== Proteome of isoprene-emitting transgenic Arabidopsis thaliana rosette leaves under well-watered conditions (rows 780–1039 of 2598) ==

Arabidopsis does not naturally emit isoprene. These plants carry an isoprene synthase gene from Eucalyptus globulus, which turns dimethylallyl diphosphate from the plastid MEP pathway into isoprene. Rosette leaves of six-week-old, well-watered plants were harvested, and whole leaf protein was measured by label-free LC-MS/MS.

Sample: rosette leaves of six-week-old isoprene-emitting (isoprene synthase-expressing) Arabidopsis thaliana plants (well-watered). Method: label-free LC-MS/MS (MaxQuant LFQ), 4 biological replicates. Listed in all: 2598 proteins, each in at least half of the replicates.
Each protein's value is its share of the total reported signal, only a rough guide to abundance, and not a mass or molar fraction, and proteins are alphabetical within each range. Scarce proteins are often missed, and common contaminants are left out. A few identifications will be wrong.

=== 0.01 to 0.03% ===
Gene	Protein name
AAE15	Long-chain-fatty-acid--[acyl-carrier-protein] ligase AEE15, chloroplastic
ACX1	Peroxisomal acyl-coenzyme A oxidase 1
AHA2	ATPase 2, plasma membrane-type
AIG2B	Protein AIG2 B
ALDH7B4	Aldehyde dehydrogenase family 7 member B4
AOC1	Allene oxide cyclase 1, chloroplastic
ASN2	Asparagine synthetase [glutamine-hydrolyzing] 2
At1g01080	RNA-binding (RRM/RBD/RNP motifs) family protein
At1g21440	At1g21440
At1g21670	(thale cress) hypothetical protein
At1g33600	Leucine-rich repeat (LRR) family protein
At1g41830	AT1G41830 protein
At1g55450	S-adenosyl-L-methionine-dependent methyltransferases superfamily protein
At1g74260	Probable phosphoribosylformylglycinamidine synthase, chloroplastic/mitochondrial
At1g78820	EP1-like glycoprotein 1
At2g21960	Expressed protein
AT2G30200.1	
At2g32240	At2g32240/F22D22.1
AT2G37970.1	
At2g43945	Cysteine sulfinate desulfinase/cysteine desulfurase and related enzymes
At2g44640	Expressed protein
At3g02200	Eukaryotic translation initiation factor 3 subunit M
At3g02730	Thioredoxin F1, chloroplastic
At3g02880	Probable inactive receptor kinase At3g02880
At3g11710	Lysine--tRNA ligase, cytoplasmic
AT4G22010.1	
At4g22690	Putative cytochrome P450 protein
At4g24830	Argininosuccinate synthase, chloroplastic
At4g25900	glucose-6-phosphate 1-epimerase
At5g02160	(thale cress) hypothetical protein
At5g05010	Coatomer subunit delta
At5g08300	Succinate--CoA ligase [ADP-forming] subunit alpha-1, mitochondrial
At5g12940	Leucine-rich repeat-containing N-terminal plant-type domain-containing protein
At5g13030	Selenoprotein O
AT5G13420.1	
At5g14260	Uncharacterized protein At5g14260
At5g24490	30S ribosomal protein
At5g35970	AT5G35970 protein
AT5G36210.1	
At5g39410	Probable mitochondrial saccharopine dehydrogenase-like oxidoreductase At5g39410
At5g42100	Glucan endo-1,3-beta-glucosidase 10
At5g53850	Probable bifunctional methylthioribulose-1-phosphate dehydratase/enolase-phosphatase E1
AT5G62700.1	
BAM2	Beta-amylase 2, chloroplastic
BAM3	Beta-amylase 3, chloroplastic
BCAT3	Branched-chain-amino-acid aminotransferase 3, chloroplastic
BCAT4	Methionine aminotransferase BCAT4
BGAL6	Beta-galactosidase 6
BGLU42	Beta-glucosidase 42
BTR1	Protein BTR1
CAD4	Cinnamyl alcohol dehydrogenase 4
CBR2	NADH-cytochrome b5 reductase-like protein
CCT1	T-complex protein 1 subunit alpha
CCT4	T-complex protein 1 subunit delta
CCT5	T-complex protein 1 subunit epsilon
CCT7	T-complex protein 1 subunit eta
CDSP32	Thioredoxin-like protein CDSP32, chloroplastic
CHLG	Chlorophyll synthase, chloroplastic
CIP1	COP1-interactive protein 1
CLB	Calcium-dependent lipid-binding protein
CLPR1	ATP-dependent Clp protease proteolytic subunit-related protein 1, chloroplastic
CLPT2	ATP-dependent Clp protease ATP-binding subunit CLPT2, chloroplastic
CPK3	Calcium-dependent protein kinase 3
CRT3	Calreticulin-3
CuAOalpha2	Amine oxidase [copper-containing] alpha 2, peroxisomal
CYP71B7	Cytochrome P450 71B7
CYP79F1/CYP79F2	Dihomomethionine N-hydroxylase
CYP97B3	Cytochrome P450 97B3, chloroplastic
DCD	Bifunctional D-cysteine desulfhydrase/1-aminocyclopropane-1-carboxylate deaminase, mitochondrial
DIT2-1	Dicarboxylate transporter 2.1, chloroplastic
DJ1A	Protein DJ-1 homolog A
DVR	Divinyl chlorophyllide a 8-vinyl-reductase, chloroplastic
EGY2	Probable zinc metalloprotease EGY2, chloroplastic
EIF(ISO)4G1	Eukaryotic translation initiation factor isoform 4G-1
EMB3003	Dihydrolipoyllysine-residue acetyltransferase component 5 of pyruvate dehydrogenase complex, chloroplastic
EMB86	Alanine--tRNA ligase, chloroplastic/mitochondrial
FAB2	Stearoyl-[acyl-carrier-protein] 9-desaturase 7, chloroplastic
FKBP62	Peptidyl-prolyl cis-trans isomerase FKBP62
FLU	Protein FLUORESCENT IN BLUE LIGHT, chloroplastic
FTSH8	ATP-dependent zinc metalloprotease FTSH 8, chloroplastic
FTSZ2-1	Cell division protein FtsZ homolog 2-1, chloroplastic
G6PD5	Glucose-6-phosphate 1-dehydrogenase 5, cytoplasmic
GAPC2	Glyceraldehyde-3-phosphate dehydrogenase GAPC2, cytosolic
GASA14	Gibberellin-regulated protein 14
GLB1	Nitrogen regulatory protein P-II homolog
GRF5	14-3-3-like protein GF14 upsilon
HISN8	Histidinol dehydrogenase, chloroplastic
IDH1	Isocitrate dehydrogenase [NAD] regulatory subunit 1, mitochondrial
IDH5	Isocitrate dehydrogenase [NAD] catalytic subunit 5, mitochondrial
IDH6	Isocitrate dehydrogenase [NAD] catalytic subunit 6, mitochondrial
LACS8	Long chain acyl-CoA synthetase 8
LIL3.1	Light-harvesting complex-like protein 3 isotype 1, chloroplastic
MAM1	Methylthioalkylmalate synthase 1, chloroplastic
MDAR2	Monodehydroascorbate reductase 2
MLP43	MLP-like protein 43
MP3	Probable steroid-binding protein 3
MSR4	Peptide methionine sulfoxide reductase A4, chloroplastic
NAA15	N-terminal acetyltransferase A complex auxiliary subunit NAA15
NAD-ME1	NAD-dependent malic enzyme 1, mitochondrial
NAD7	NADH dehydrogenase [ubiquinone] iron-sulfur protein 2
ndhI	NAD(P)H-quinone oxidoreductase subunit I, chloroplastic
NRS/ER	Bifunctional dTDP-4-dehydrorhamnose 3,5-epimerase/dTDP-4-dehydrorhamnose reductase
NSF	Vesicle-fusing ATPase
NSP1/NSP4	Thiohydroximate-O-sulfate sulfur/sulfate-lyase (nitrile-forming) NSP1
NTR2	Thioredoxin reductase 2
NTRC	NADPH-dependent thioredoxin reductase 3
OPR3	12-oxophytodienoate reductase 3
OVA3	Glutamate--tRNA ligase, chloroplastic/mitochondrial
OVA6	Proline--tRNA ligase, chloroplastic/mitochondrial
PATL3	Patellin-3
PATL4	Patellin-4
PBB2	Proteasome subunit beta type-7-B
PDH-E1 ALPHA	Pyruvate dehydrogenase E1 component subunit alpha-3, chloroplastic
PDIL1-2	Protein disulfide isomerase-like 1-2
PDIL1-4	Protein disulfide isomerase-like 1-4
PDX13	Pyridoxal 5'-phosphate synthase subunit PDX1.3
PFP-ALPHA1	Pyrophosphate--fructose 6-phosphate 1-phosphotransferase subunit alpha 1
PHB2	Prohibitin-2, mitochondrial
PHOT1	Phototropin-1
PHOT2	Phototropin-2
PIP2-6	Probable aquaporin PIP2-6
PKP2	Plastidial pyruvate kinase 2
PLAT2	PLAT domain-containing protein 2
PNP1	Polyribonucleotide nucleotidyltransferase 1, chloroplastic
PNSB2	Photosynthetic NDH subunit of subcomplex B 2, chloroplastic
PNSL1	Photosynthetic NDH subunit of lumenal location 1, chloroplastic
PNSL3	Photosynthetic NDH subunit of lumenal location 3, chloroplastic
PPC3-1.2	Probable protein phosphatase 2C 20
PPD1	PsbP domain-containing protein 1, chloroplastic
PPD4	PsbP domain-containing protein 4, chloroplastic
PPD5	PsbP domain-containing protein 5, chloroplastic
PPDK	Pyruvate, phosphate dikinase 1, chloroplastic
PSRP5	Large ribosomal subunit protein cL37
RABG3F	Ras-related protein RABG3f
RCCR	Red chlorophyll catabolite reductase, chloroplastic
RGGC	RGG repeats nuclear RNA binding protein C
RH37	DEAD-box ATP-dependent RNA helicase 37
RHD3	Protein ROOT HAIR DEFECTIVE 3
RPL17	Large ribosomal subunit protein bL17c
RPL18	Large ribosomal subunit protein uL18c
rpl22	Large ribosomal subunit protein uL22c
RPL7AB	Large ribosomal subunit protein eL8y
RPN12A	26S proteasome non-ATPase regulatory subunit 8 homolog A
RPN2A	26S proteasome non-ATPase regulatory subunit 1 homolog A
RPN3A	26S proteasome non-ATPase regulatory subunit 3 homolog A
RPS10	Small ribosomal subunit protein uS10c
RPS15A	Small ribosomal subunit protein uS19u
rps19	Small ribosomal subunit protein uS19c
RPS27A/RPS27B	Small ribosomal subunit protein eS27z
RPS3A	Small ribosomal subunit protein uS3z
RPS7A	Small ribosomal subunit protein eS7z
RPT5A/RPT5B	26S proteasome regulatory subunit 6A homolog A
SAL1	3'(2'),5'-bisphosphate nucleotidase 1
SBT1.7	Subtilisin-like protease SBT1.7
SCY1	Preprotein translocase subunit SCY1, chloroplastic
SDH1-1	Succinate dehydrogenase [ubiquinone] flavoprotein subunit 1, mitochondrial
SOT17	Cytosolic sulfotransferase 17
SPS1	Sucrose-phosphate synthase 1
SSU1	3-isopropylmalate dehydratase small subunit 1
STN8	Serine/threonine-protein kinase STN8, chloroplastic
STR10	Rhodanese-like domain-containing protein 10
SUR1	S-alkyl-thiohydroximate lyase SUR1
TGH	G patch domain-containing protein TGH
TIF3E1	Eukaryotic translation initiation factor 3 subunit E
TWN2	Valine--tRNA ligase, mitochondrial 1
UBP12	Ubiquitin C-terminal hydrolase 12
UGD2	UDP-glucose 6-dehydrogenase 2
UGP1	UTP--glucose-1-phosphate uridylyltransferase 1
UP3	Stress-response A/B barrel domain-containing protein UP3
UXS3/UXS5/UXS6	UDP-glucuronic acid decarboxylase 3
VCS	Enhancer of mRNA-decapping protein 4
VEP1	3-oxo-Delta(4,5)-steroid 5-beta-reductase
VLN2	Villin-2
XTH7	Probable xyloglucan endotransglucosylase/hydrolase protein 7
ZDS1	Zeta-carotene desaturase, chloroplastic/chromoplastic

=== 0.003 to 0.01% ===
Symbol	Description
ABCB28	ABC transporter B family member 28
ACO4	1-aminocyclopropane-1-carboxylate oxidase 4
ALDH3F1	Aldehyde dehydrogenase family 3 member F1
ANN2	Annexin D2
APF2	Aspartyl protease family protein 2
ARL8A	ADP-ribosylation factor-like protein 8a
At1g04040	At1g04040/F21M11_2
At1g06690	Uncharacterized oxidoreductase At1g06690, chloroplastic
At1g08110	Lactoylglutathione lyase
At1g29660	GDSL esterase/lipase At1g29660
At1g42960	Inner membrane localized protein
At1g52360	Coatomer subunit beta'-2
At2g03510	Expressed protein
At2g22230	3-hydroxyacyl-[acyl-carrier-protein] dehydratase
At2g24420	AT2G24420 protein
At2g33210	Chaperonin CPN60-like 1, mitochondrial
At2g45990	Ribosomal RNA small subunit methyltransferase G
At2g47710	Adenine nucleotide alpha hydrolases-like superfamily protein
At3g26450	Major latex protein, putative
AT3G61820.1	
At3g63540	Thylakoid lumenal 19 kDa protein, chloroplastic
At4g02580	NADH dehydrogenase [ubiquinone] flavoprotein 2, mitochondrial
At4g09670	Uncharacterized oxidoreductase At4g09670
At4g21580	Enoyl reductase (ER) domain-containing protein
At4g22670	FAM10 family protein At4g22670
At5g02940	Putative ion channel POLLUX-like 1
At5g10920	Argininosuccinate lyase, chloroplastic
At5g13980	Probable alpha-mannosidase At5g13980
AT5G16660.2	
At5g19140	(thale cress) hypothetical protein
At5g22580	Stress-response A/B barrel domain-containing protein At5g22580
At5g25754	Eukaryotic translation initiation factor 3 subunit L
At5g36230	ARM repeat superfamily protein
At5g38520	AB hydrolase-1 domain-containing protein
At5g48220	indole-3-glycerol-phosphate synthase
BETAB-AD	Beta-adaptin-like protein B
BXL7	Probable beta-D-xylosidase 7
CAD7	Cinnamyl alcohol dehydrogenase 7
CAP1	Cyclase-associated protein 1
CIB22	NADH dehydrogenase [ubiquinone] 1 beta subcomplex subunit 9
CLPP3	ATP-dependent Clp protease proteolytic subunit 3, chloroplastic
CYN	Cyanate hydratase
CYP83A1	Cytochrome P450 83A1
CYP83B1	Cytochrome P450 83B1
CYTC-2	Cytochrome c-2
DAPB1	4-hydroxy-tetrahydrodipicolinate reductase 1, chloroplastic
DRP1E	Phragmoplastin DRP1E
ELF5A-2	Eukaryotic translation initiation factor 5A-2
EMB1144	Chorismate synthase, chloroplastic
EMB2761	Threonine--tRNA ligase, chloroplastic/mitochondrial 2
FAP1	Fatty-acid-binding protein 1
FIB1/FIB2	rRNA 2'-O-methyltransferase fibrillarin 1
GET3A	ATPase GET3A
GRXS16	Bifunctional monothiol glutaredoxin-S16, chloroplastic
HISN4	Imidazole glycerol phosphate synthase hisHF, chloroplastic
IMDH3	3-isopropylmalate dehydrogenase 3, chloroplastic
LAP2/LAP3	Leucine aminopeptidase 2, chloroplastic
LECRK41	L-type lectin-domain containing receptor kinase IV.1
LPA3	Protein LPA3
MES2	Methylesterase 2
MMT1	Methionine S-methyltransferase
OEP163	Outer envelope pore protein 16-3, chloroplastic/mitochondrial
OHP2	Light-harvesting complex-like protein OHP2, chloroplastic
P23-1	Co-chaperone protein p23-1
PAP12	Probable plastid-lipid-associated protein 12, chloroplastic
PAP9	Probable plastid-lipid-associated protein 9, chloroplastic
PCS1	Glutathione gamma-glutamylcysteinyltransferase 1
PRXIIB	Peroxiredoxin-2B
RABD2C	Ras-related protein RABD2c
REC1	Protein REDUCED CHLOROPLAST COVERAGE 1
RPL24B	Large ribosomal subunit protein eL24y
RPL36C	Large ribosomal subunit protein eL36x
RPN11	26S proteasome non-ATPase regulatory subunit 14 homolog
RPP2A	Large ribosomal subunit protein P2z
rps12-A	Small ribosomal subunit protein uS12cz/uS12cy
SDR1	(+)-neomenthol dehydrogenase
SHM3	Serine hydroxymethyltransferase 3, chloroplastic
SPDSYN1	Spermidine synthase 1
STR1	Thiosulfate/3-mercaptopyruvate sulfurtransferase 1, mitochondrial
TIC40	Protein TIC 40, chloroplastic
TIF3I1	Eukaryotic translation initiation factor 3 subunit I
TOC159	Translocase of chloroplast 159, chloroplastic
TSN1	Ribonuclease TUDOR 1
UVR8	Ultraviolet-B receptor UVR8
VDE1	Violaxanthin de-epoxidase, chloroplastic